# Rattus norvegicus Ntrk2, BDNF/NT-3 growth factors receptor

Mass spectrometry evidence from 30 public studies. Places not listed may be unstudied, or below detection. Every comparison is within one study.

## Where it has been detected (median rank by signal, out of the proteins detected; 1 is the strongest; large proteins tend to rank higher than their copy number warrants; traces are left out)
frontal cortex  rank 620 of 5800 (2 studies, 470 to 770)
medial amygdala  rank 1100 of 4500 (1 study)
cortical neurons  rank 1300 of 4700 (1 study)
medial prefrontal cortex  rank 1400 of 4500 (1 study)
hippocampus  rank 1700 of 4600 (8 studies, middle half 1400 to 1800)
neocortex  rank 1500 of 3300 (1 study)
lateral septum  rank 1700 of 3800 (1 study)
spinal cord  rank 2100 of 5500 (4 studies, 2000 to 3300)
brain  rank 1600 of 3300 (6 studies, 950 to 2700)
nucleus accumbens  rank 2700 of 5900 (2 studies, 1700 to 3800)
atrial cardiomyocytes  rank 2600 of 4400 (1 study)
trigeminal ganglion  rank 3200 of 4800 (1 study)

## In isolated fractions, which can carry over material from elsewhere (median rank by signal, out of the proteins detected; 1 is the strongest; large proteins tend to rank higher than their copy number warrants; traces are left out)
cortical neurons, cell surface  rank 29 of 830 (1 study)
frontal cortex, synaptosomes  rank 550 of 6700 (1 study)
cultured neurons, membranes  rank 640 of 2300 (1 study)
hippocampus, synaptoneurosomes  rank 940 of 3800 (1 study)

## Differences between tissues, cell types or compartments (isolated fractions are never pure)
synaptic vesicle fraction vs synaptosome fraction, in Rattus norvegicus brain: 2.2× lower (n=3)
liver vs brain, in Rattus norvegicus: quantified only in brain (n=8, technical repeats)